ADAR1 p150 interaction partners in interferon-treated human Flp-In T-REx 293 cells (1 to 285 of 571)

The p150 isoform of ADAR1 is induced by interferon and works mainly in the cytoplasm, where editing of double-stranded RNA keeps cellular RNA from triggering antiviral sensors. Strep II-tagged wild-type p150 was expressed in human Flp-In T-REx 293 cells stimulated with interferon and pulled down. Its partners were compared with those of a Strep-tagged GFP control from interferon-treated cells.

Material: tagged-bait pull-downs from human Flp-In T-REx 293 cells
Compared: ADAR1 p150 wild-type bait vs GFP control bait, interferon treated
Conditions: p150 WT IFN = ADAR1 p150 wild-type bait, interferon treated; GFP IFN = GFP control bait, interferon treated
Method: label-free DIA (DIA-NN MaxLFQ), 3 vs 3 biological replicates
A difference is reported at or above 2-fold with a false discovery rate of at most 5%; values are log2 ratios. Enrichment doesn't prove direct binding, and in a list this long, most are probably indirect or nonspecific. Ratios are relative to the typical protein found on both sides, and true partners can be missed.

Of 2091 proteins tested, 571 were enriched.

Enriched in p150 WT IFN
gene	accession	name	log2_fold_change	consistent_replicates
HERC5	Q9UII4	E3 ISG15--protein ligase HERC5	+7.6	3/3
DHX30	Q7L2E3	ATP-dependent RNA helicase DHX30	+7.2	3/3
ADAR	P55265	Double-stranded RNA-specific adenosine deaminase	+7.2	3/3
RPL3	P39023	Large ribosomal subunit protein uL3	+6.7	3/3
RPL6	Q02878	Large ribosomal subunit protein eL6	+6.7	3/3
RPL7A	P62424	Large ribosomal subunit protein eL8	+6.7	3/3
RPL32	P62910	Large ribosomal subunit protein eL32	+6.6	3/3
RPL15	P61313	Large ribosomal subunit protein eL15	+6.6	3/3
RPL4	P36578	Large ribosomal subunit protein uL4	+6.5	3/3
STAU1	O95793	Double-stranded RNA-binding protein Staufen homolog 1	+6.5	3/3
FXR2	P51116	RNA-binding protein FXR2	+6.5	3/3
HNRNPM	P52272	Heterogeneous nuclear ribonucleoprotein M	+6.5	3/3
RPL18	Q07020	Large ribosomal subunit protein eL18	+6.5	3/3
RPLP0	P05388	Large ribosomal subunit protein uL10	+6.5	3/3
RPL18A	Q02543	Large ribosomal subunit protein eL20	+6.5	3/3
NOP2	P46087	28S rRNA (cytosine(4447)-C(5))-methyltransferase	+6.4	3/3
SRSF6	Q13247	Serine/arginine-rich splicing factor 6	+6.4	3/3
RPL7	P18124	Large ribosomal subunit protein uL30	+6.3	3/3
RPL36	Q9Y3U8	Large ribosomal subunit protein eL36	+6.3	3/3
NKRF	O15226	NF-kappa-B-repressing factor	+6.3	3/3
RPLP2	P05387	Large ribosomal subunit protein P2	+6.3	3/3
RPL14	P50914	Large ribosomal subunit protein eL14	+6.3	3/3
RPL10A	P62906	Large ribosomal subunit protein uL1	+6.3	3/3
RPL8	P62917	Large ribosomal subunit protein uL2	+6.2	3/3
IGF2BP2	Q9Y6M1	Insulin-like growth factor 2 mRNA-binding protein 2	+6.2	3/3
RPL29	P47914	Large ribosomal subunit protein eL29	+6.1	3/3
YTHDC2	Q9H6S0	3'-5' RNA helicase YTHDC2	+6.1	3/3
RPL21	P46778	Large ribosomal subunit protein eL21	+6.1	3/3
DDX21	Q9NR30	Nucleolar RNA helicase 2	+6.1	3/3
RPL13A	P40429	Large ribosomal subunit protein uL13	+6.0	3/3
PWP1	Q13610	Periodic tryptophan protein 1 homolog	+6.0	3/3
RPL35A	P18077	Large ribosomal subunit protein eL33	+5.7	3/3
FMR1	Q06787	Fragile X messenger ribonucleoprotein 1	+5.7	3/3
ILF3	Q12906	Interleukin enhancer-binding factor 3	+5.7	3/3
RPL22L1	Q6P5R6	Ribosomal protein eL22-like	+5.7	3/3
C8orf33	Q9H7E9	UPF0488 protein C8orf33	+5.7	3/3
RRP1B	Q14684	Ribosomal RNA processing protein 1 homolog B	+5.5	3/3
RPL28	P46779	Large ribosomal subunit protein eL28	+5.5	3/3
RPL12	P30050	Large ribosomal subunit protein uL11	+5.5	3/3
HP1BP3	Q5SSJ5	Heterochromatin protein 1-binding protein 3	+5.5	3/3
RPL5	P46777	Large ribosomal subunit protein uL18	+5.5	3/3
RPS8	P62241	Small ribosomal subunit protein eS8	+5.4	3/3
MYBBP1A	Q9BQG0	Myb-binding protein 1A	+5.4	3/3
SRSF1	Q07955	Serine/arginine-rich splicing factor 1	+5.4	3/3
GTPBP4	Q9BZE4	GTP-binding protein 4	+5.3	3/3
MRTO4	Q9UKD2	mRNA turnover protein 4 homolog	+5.3	3/3
ILF2	Q12905	Interleukin enhancer-binding factor 2	+5.3	3/3
RSL1D1	O76021	Ribosomal L1 domain-containing protein 1	+5.3	3/3
RPL34	P49207	Large ribosomal subunit protein eL34	+5.2	3/3
SRPK1	Q96SB4	SRSF protein kinase 1	+5.2	3/3
GTPBP1	O00178	GTP-binding protein 1	+5.1	3/3
IGF2BP1	Q9NZI8	Insulin-like growth factor 2 mRNA-binding protein 1	+5.1	3/3
EXOSC9	Q06265	Exosome complex component RRP45	+5.1	3/3
RBM10	P98175	RNA-binding protein 10	+5.1	3/3
DHX9	Q08211	ATP-dependent RNA helicase A	+5.0	3/3
EXOSC6	Q5RKV6	Exosome complex component MTR3	+5.0	3/3
SRRM1	Q8IYB3	Serine/arginine repetitive matrix protein 1	+4.9	3/3
SRSF2	Q01130	Serine/arginine-rich splicing factor 2	+4.9	3/3
RPS6	P62753	Small ribosomal subunit protein eS6	+4.9	3/3
MATR3	P43243	Matrin-3	+4.8	3/3
IGF2BP3	O00425	Insulin-like growth factor 2 mRNA-binding protein 3	+4.8	3/3
RPL13	P26373	Large ribosomal subunit protein eL13	+4.8	3/3
SRSF9	Q13242	Serine/arginine-rich splicing factor 9	+4.7	3/3
NCL	P19338	Nucleolin	+4.7	3/3
DDX54	Q8TDD1	ATP-dependent RNA helicase DDX54	+4.7	3/3
PGAM5	Q96HS1	Serine/threonine-protein phosphatase PGAM5, mitochondrial	+4.6	3/3
SRSF3	P84103	Serine/arginine-rich splicing factor 3	+4.6	3/3
RACGAP1	Q9H0H5	Rac GTPase-activating protein 1	+4.6	3/3
SRSF7	Q16629	Serine/arginine-rich splicing factor 7	+4.4	3/3
HNRNPC	P07910	Heterogeneous nuclear ribonucleoproteins C1/C2	+4.4	3/3
RPS3A	P61247	Small ribosomal subunit protein eS1	+4.4	3/3
RPL27	P61353	Large ribosomal subunit protein eL27	+4.3	3/3
HNRNPUL1	Q9BUJ2	Heterogeneous nuclear ribonucleoprotein U-like protein 1	+4.3	3/3
DDX18	Q9NVP1	ATP-dependent RNA helicase DDX18	+4.3	3/3
RPL27A	P46776	Large ribosomal subunit protein uL15	+4.2	3/3
EXOSC8	Q96B26	Exosome complex component RRP43	+4.2	3/3
NIFK	Q9BYG3	MKI67 FHA domain-interacting nucleolar phosphoprotein	+4.2	3/3
RRP1	P56182	Ribosomal RNA processing protein 1 homolog A	+4.2	3/3
FBLL1/FBL	A6NHQ2	RNA 2'-O-methyltransferase FBLL1	+4.1	3/3
TRA2B	P62995	Transformer-2 protein homolog beta	+4.0	3/3
KIF23	Q02241	Kinesin-like protein KIF23	+4.0	3/3
RRBP1	Q9P2E9	Ribosome-binding protein 1	+3.9	3/3
TRIM25	Q14258	E3 ubiquitin/ISG15 ligase TRIM25	+3.9	3/3
SUPT16H	Q9Y5B9	FACT complex subunit SPT16	+3.9	3/3
ZNF106	Q9H2Y7	Zinc finger protein 106	+3.8	3/3
GNL3	Q9BVP2	Guanine nucleotide-binding protein-like 3	+3.8	3/3
HNRNPR	O43390	Heterogeneous nuclear ribonucleoprotein R	+3.8	3/3
UPF1	Q92900	Regulator of nonsense transcripts 1	+3.7	3/3
PRRC2C	Q9Y520	Protein PRRC2C	+3.7	3/3
ASPH	Q12797	Aspartyl/asparaginyl beta-hydroxylase	+3.7	3/3
RRP12	Q5JTH9	RRP12-like protein	+3.7	3/3
PABPC1	P11940	Polyadenylate-binding protein 1	+3.7	3/3
PNN	Q9H307	Pinin	+3.6	3/3
RBMX/RBMXL1	P38159	RNA-binding motif protein, X chromosome	+3.6	3/3
RPS2	P15880	Small ribosomal subunit protein uS5	+3.6	3/3
WDR12	Q9GZL7	Ribosome biogenesis protein WDR12	+3.6	3/3
PHF6	Q8IWS0	PHD finger protein 6	+3.6	3/3
NOP58	Q9Y2X3	Nucleolar protein 58	+3.6	3/3
NOP56	O00567	Nucleolar protein 56	+3.6	3/3
SRRM2	Q9UQ35	Serine/arginine repetitive matrix protein 2	+3.5	3/3
SAP30BP	Q9UHR5	SAP30-binding protein	+3.5	3/3
WDR6	Q9NNW5	tRNA (34-2'-O)-methyltransferase regulator WDR6	+3.5	3/3
PABPC4	Q13310	Polyadenylate-binding protein 4	+3.5	3/3
ELAVL1	Q15717	ELAV-like protein 1	+3.5	3/3
DHX15	O43143	ATP-dependent RNA helicase DHX15	+3.5	3/3
RPL19	P84098	Large ribosomal subunit protein eL19	+3.5	3/3
PURA	Q00577	Transcriptional activator protein Pur-alpha	+3.4	3/3
BOP1	Q14137	Ribosome biogenesis protein BOP1	+3.4	3/3
EXOSC1	Q9Y3B2	Exosome complex component CSL4	+3.4	3/3
RPS13	P62277	Small ribosomal subunit protein uS15	+3.4	3/3
RPL30	P62888	Large ribosomal subunit protein eL30	+3.4	3/3
WDR18	Q9BV38	WD repeat-containing protein 18	+3.4	3/3
RPS26	P62854	Small ribosomal subunit protein eS26	+3.3	3/3
RPS14	P62263	Small ribosomal subunit protein uS11	+3.3	3/3
LUC7L/LUC7L2	Q9NQ29	Putative RNA-binding protein Luc7-like 1	+3.3	3/3
FBL	P22087	rRNA 2'-O-methyltransferase fibrillarin	+3.3	3/3
TSR3	Q9UJK0	18S rRNA aminocarboxypropyltransferase	+3.3	2/2
NSA2	O95478	Ribosome biogenesis protein NSA2 homolog	+3.2	3/3
MRPL43	Q8N983	Large ribosomal subunit protein mL43	+3.2	3/3
CCDC137	Q6PK04	Coiled-coil domain-containing protein 137	+3.2	3/3
RBBP6	Q7Z6E9	E3 ubiquitin-protein ligase RBBP6	+3.2	3/3
NUFIP2	Q7Z417	FMR1-interacting protein NUFIP2	+3.2	3/3
MTREX	P42285	Exosome RNA helicase MTR4	+3.1	3/3
HNRNPF	P52597	Heterogeneous nuclear ribonucleoprotein F	+3.1	3/3
LARP1	Q6PKG0	La-related protein 1	+3.1	3/3
NAT10	Q9H0A0	RNA cytidine acetyltransferase	+3.1	3/3
NOP53	Q9NZM5	Ribosome biogenesis protein NOP53	+3.1	3/3
SYNCRIP	O60506	Heterogeneous nuclear ribonucleoprotein Q	+3.0	3/3
RRP7A	Q9Y3A4	Ribosomal RNA-processing protein 7 homolog A	+3.0	3/3
RFC4	P35249	Replication factor C subunit 4	+3.0	3/3
TSR1	Q2NL82	Pre-rRNA-processing protein TSR1 homolog	+3.0	3/3
YBX3/YBX1	P16989	Y-box-binding protein 3	+3.0	3/3
CDC5L	Q99459	Cell division cycle 5-like protein	+2.9	3/3
UHRF1	Q96T88	E3 ubiquitin-protein ligase UHRF1	+2.9	3/3
LIN28B	Q6ZN17	Protein lin-28 homolog B	+2.9	3/3
LUC7L2	Q9Y383	Putative RNA-binding protein Luc7-like 2	+2.9	3/3
ATXN2L	Q8WWM7	Ataxin-2-like protein	+2.9	3/3
THOC6	Q86W42	THO complex subunit 6	+2.9	3/3
RBM39	Q14498	RNA-binding protein 39	+2.8	3/3
DDX28	Q9NUL7	Probable ATP-dependent RNA helicase DDX28	+2.8	3/3
RPL26/RPL26L1	P61254	Large ribosomal subunit protein uL24	+2.8	3/3
RPL24	P83731	Large ribosomal subunit protein eL24	+2.8	3/3

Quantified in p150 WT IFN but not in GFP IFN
symbol	protein_id	protein_name	replicates_detected
MRPL11	Q9Y3B7	Large ribosomal subunit protein uL11m	3/3
DDX50	Q9BQ39	ATP-dependent RNA helicase DDX50	3/3
SRSF5	Q13243	Serine/arginine-rich splicing factor 5	3/3
GRWD1	Q9BQ67	Glutamate-rich WD repeat-containing protein 1	3/3
NIP7	Q9Y221	60S ribosome subunit biogenesis protein NIP7 homolog	3/3
RIOX1	Q9H6W3	Ribosomal oxygenase 1	3/3
MYEF2	Q9P2K5	Myelin expression factor 2	3/3
NVL	O15381	Nuclear valosin-containing protein-like	3/3
RRS1	Q15050	Ribosome biogenesis regulatory protein homolog	3/3
GLYR1	Q49A26	Cytokine-like nuclear factor N-PAC	3/3
NOL6	Q9H6R4	Nucleolar protein 6	3/3
WDR36	Q8NI36	WD repeat-containing protein 36	3/3
ACIN1	Q9UKV3	Apoptotic chromatin condensation inducer in the nucleus	3/3
ZC3H18	Q86VM9	Zinc finger CCCH domain-containing protein 18	3/3
PDCD11	Q14690	Protein RRP5 homolog	3/3
SPATS2L	Q9NUQ6	SPATS2-like protein	3/3
CCNK	O75909	Cyclin-K	3/3
SNRPGP15/SNRPG	A8MWD9	Putative small nuclear ribonucleoprotein G-like protein 15	3/3
DDX24	Q9GZR7	ATP-dependent RNA helicase DDX24	3/3
SAP18	O00422	Histone deacetylase complex subunit SAP18	3/3
REXO4	Q9GZR2	RNA exonuclease 4	3/3
AP2S1	P53680	AP-2 complex subunit sigma	3/3
CENPV	Q7Z7K6	Centromere protein V	3/3
RBM15	Q96T37	RNA-binding protein 15	3/3
HELZ2	Q9BYK8	3'-5' exoribonuclease HELZ2	3/3
RPF2	Q9H7B2	Ribosome production factor 2 homolog	3/3
EXOSC3	Q9NQT5	Exosome complex component RRP40	3/3
EXOSC5	Q9NQT4	Exosome complex component RRP46	3/3
LLPH	Q9BRT6	Protein LLP homolog	3/3
STRBP	Q96SI9	Spermatid perinuclear RNA-binding protein	3/3
SRPK2	P78362	SRSF protein kinase 2	3/3
NMNAT1	Q9HAN9	Nicotinamide/nicotinic acid mononucleotide adenylyltransferase 1	3/3
UTP18	Q9Y5J1	U3 small nucleolar RNA-associated protein 18 homolog	3/3
PWP2	Q15269	Periodic tryptophan protein 2 homolog	3/3
AFG2A	Q8NB90	ATPase family gene 2 protein homolog A	3/3
PPAN	Q9NQ55	Suppressor of SWI4 1 homolog	3/3
ZCCHC8	Q6NZY4	Zinc finger CCHC domain-containing protein 8	3/3
TBL2	Q9Y4P3	Transducin beta-like protein 2	3/3
MRPS26	Q9BYN8	Small ribosomal subunit protein mS26	3/3
PRP4K	Q13523	Serine/threonine-protein kinase PRP4 homolog	3/3
USP36	Q9P275	Ubiquitin carboxyl-terminal hydrolase 36	3/3
RRP8	O43159	Ribosomal RNA-processing protein 8	3/3
TRIM56	Q9BRZ2	E3 ubiquitin-protein ligase TRIM56	3/3
GPATCH4	Q5T3I0	G patch domain-containing protein 4	3/3
BUD13	Q9BRD0	BUD13 homolog	3/3
NUFIP1	Q9UHK0	FMR1-interacting protein NUFIP1	3/3
DDX31	Q9H8H2	ATP-dependent DNA helicase DDX31	3/3
MAP7D1	Q3KQU3	MAP7 domain-containing protein 1	3/3
TRA2A	Q13595	Transformer-2 protein homolog alpha	3/3
MRM3	Q9HC36	rRNA methyltransferase 3, mitochondrial	3/3
RFC1	P35251	Replication factor C subunit 1	3/3
STAU2	Q9NUL3	Double-stranded RNA-binding protein Staufen homolog 2	3/3
CEBPZ	Q03701	CCAAT/enhancer-binding protein zeta	3/3
RBMX2	Q9Y388	RNA-binding motif protein, X-linked 2	3/3
PUM3	Q15397	Pumilio homolog 3	3/3
SPTY2D1	Q68D10	Protein SPT2 homolog	3/3
SUGP2	Q8IX01	SURP and G-patch domain-containing protein 2	3/3
POLRMT	O00411	DNA-directed RNA polymerase, mitochondrial	3/3
WTAP	Q15007	Pre-mRNA-splicing regulator WTAP	3/3
SRSF10	O75494	Serine/arginine-rich splicing factor 10	3/3
FTSJ3	Q8IY81	pre-rRNA 2'-O-ribose RNA methyltransferase FTSJ3	3/3
KLHL15	Q96M94	Kelch-like protein 15	3/3
RCL1	Q9Y2P8	RNA 3'-terminal phosphate cyclase-like protein	3/3
TRMT1L	Q7Z2T5	tRNA (guanine(27)-N(2))-dimethyltransferase	3/3
WDR3	Q9UNX4	WD repeat-containing protein 3	3/3
ZNF326	Q5BKZ1	DBIRD complex subunit ZNF326	3/3
TBL3	Q12788	Transducin beta-like protein 3	3/3
ZCCHC4	Q9H5U6	rRNA N(6)-adenosine-methyltransferase ZCCHC4	3/3
DDX51	Q8N8A6	ATP-dependent RNA helicase DDX51	3/3
KRI1	Q8N9T8	Protein KRI1 homolog	3/3
NOL7	Q9UMY1	U3 small nucleolar RNA-associated protein NOL7	3/3
TOP2A	P11388	DNA topoisomerase 2-alpha	3/3
DHX33	Q9H6R0	ATP-dependent RNA helicase DHX33	3/3
BMS1	Q14692	Ribosome biogenesis protein BMS1 homolog	3/3
POP7	O75817	Ribonuclease P protein subunit p20	3/3
NCBP1	Q09161	Nuclear cap-binding protein subunit 1	3/3
NGDN	Q8NEJ9	Neuroguidin	3/3
RRP9	O43818	U3 small nucleolar RNA-interacting protein 2	3/3
MEPCE	Q7L2J0	7SK snRNA methylphosphate capping enzyme	3/3
ELAVL2	Q12926	ELAV-like protein 2	3/3
MPHOSPH6	Q99547	M-phase phosphoprotein 6	3/3
NCOA5	Q9HCD5	Nuclear receptor coactivator 5	3/3
ZNF512B	Q96KM6	Zinc finger protein 512B	3/3
PRPF38B	Q5VTL8	Pre-mRNA-splicing factor 38B	3/3
NUMA1	Q14980	Nuclear mitotic apparatus protein 1	3/3
PINX1	Q96BK5	PIN2/TERF1-interacting telomerase inhibitor 1	3/3
DHX36	Q9H2U1	ATP-dependent DNA/RNA helicase DHX36	3/3
URB1	O60287	Nucleolar pre-ribosomal-associated protein 1	3/3
ARID2	Q68CP9	AT-rich interactive domain-containing protein 2	3/3
SPATS2	Q86XZ4	Spermatogenesis-associated serine-rich protein 2	3/3
ZCCHC3	Q9NUD5	Zinc finger CCHC domain-containing protein 3	3/3
MRPS28	Q9Y2Q9	Small ribosomal subunit protein bS1m	3/3
ZFR	Q96KR1	Zinc finger RNA-binding protein	3/3
MRPS25	P82663	Small ribosomal subunit protein mS25	3/3
GTF3C2	Q8WUA4	General transcription factor 3C polypeptide 2	3/3
PRPF31	Q8WWY3	U4/U6 small nuclear ribonucleoprotein Prp31	3/3
SLTM	Q9NWH9	SAFB-like transcription modulator	3/3
SMN1	Q16637	Survival motor neuron protein	3/3
RBM19	Q9Y4C8	Probable RNA-binding protein 19	3/3
ZNHIT3	Q15649	Zinc finger HIT domain-containing protein 3	3/3
KEAP1	Q14145	Kelch-like ECH-associated protein 1	3/3
TEX10	Q9NXF1	Testis-expressed protein 10	3/3
AFG2B	Q9BVQ7	ATPase family gene 2 protein homolog B	3/3
URB2	Q14146	Unhealthy ribosome biogenesis protein 2 homolog	3/3
KIF18B	Q86Y91	Kinesin-like protein KIF18B	3/3
MAP7	Q14244	Ensconsin	3/3
NOL8	Q76FK4	Nucleolar protein 8	3/3
PAK1IP1	Q9NWT1	p21-activated protein kinase-interacting protein 1	3/3
BAG1	Q99933	BAG family molecular chaperone regulator 1	3/3
IMP4	Q96G21	U3 small nucleolar ribonucleoprotein protein IMP4	3/3
NFX1	Q12986	Transcriptional repressor NF-X1	3/3
NOL10	Q9BSC4	Nucleolar protein 10	3/3
ESF1	Q9H501	ESF1 homolog	3/3
TWNK	Q96RR1	Twinkle mtDNA helicase	3/3
FLII	Q13045	Protein flightless-1 homolog	3/3
DDX55	Q8NHQ9	ATP-dependent RNA helicase DDX55	3/3
AIRIM	Q9NX04	AFG2-interacting ribosome maturation factor	3/3
HEATR1	Q9H583	HEAT repeat-containing protein 1	3/3
MRPS5	P82675	Small ribosomal subunit protein uS5m	3/3
SPOUT1	Q5T280	28S rRNA (uridine-N(3))-methyltransferase	3/3
PBRM1	Q86U86	Protein polybromo-1	3/3
BBX	Q8WY36	HMG box transcription factor BBX	3/3
RBM5	P52756	RNA-binding protein 5	3/3
CLK2	P49760	Dual specificity protein kinase CLK2	3/3
CBX4	O00257	E3 SUMO-protein ligase CBX4	3/3
ZC3H13	Q5T200	Zinc finger CCCH domain-containing protein 13	3/3
OAS3	Q9Y6K5	2'-5'-oligoadenylate synthase 3	3/3
DHX57	Q6P158	Putative ATP-dependent RNA helicase DHX57	3/3
ZFP91	Q96JP5	E3 ubiquitin-protein ligase ZFP91	3/3
UTP14A	Q9BVJ6	U3 small nucleolar RNA-associated protein 14 homolog A	3/3
MRPS17	Q9Y2R5	Small ribosomal subunit protein uS17m	3/3
NCBP2	P52298	Nuclear cap-binding protein subunit 2	3/3
BLM	P54132	RecQ-like DNA helicase BLM	3/3
CCDC106	Q9BWC9	Coiled-coil domain-containing protein 106	3/3
TTF1	Q15361	Transcription termination factor 1	3/3
L1RE1	Q9UN81	LINE-1 retrotransposable element ORF1 protein	3/3
NSD2	O96028	Histone-lysine N-methyltransferase NSD2	3/3
MAK16	Q9BXY0	Protein MAK16 homolog	3/3
TTC3	P53804	E3 ubiquitin-protein ligase TTC3	3/3
DDX10	Q13206	Probable ATP-dependent RNA helicase DDX10	3/3
ANOS1	P23352	Anosmin-1	3/3
WDR46	O15213	WD repeat-containing protein 46	3/3
ZNF48	Q96MX3	Zinc finger protein 48	3/3

HERC5, the interferon-induced E3 ligase for ISG15, is the most enriched protein. DHX30, STAU1, FXR2, HNRNPM, IGF2BP2 and YTHDC2 are also strongly enriched, alongside many large-subunit ribosomal proteins. Some of these associations may be bridged by RNA.